# Macaca fascicularis U2AF2 Splicing factor U2AF subunit [A0A2K5X0Z7]

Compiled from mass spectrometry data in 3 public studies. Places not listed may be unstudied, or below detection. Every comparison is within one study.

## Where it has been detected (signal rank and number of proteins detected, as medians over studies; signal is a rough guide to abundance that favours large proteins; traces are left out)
liver — no. 1600 of 4300 (1 study)
spinal cord — no. 2400 of 5200 (1 study)
cerebral cortex — no. 2500 of 5300 (1 study)

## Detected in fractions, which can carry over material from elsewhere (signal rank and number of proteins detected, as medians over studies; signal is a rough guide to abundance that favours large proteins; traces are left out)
cerebral cortex, synaptosomes — no. 1800 of 7900 (1 study)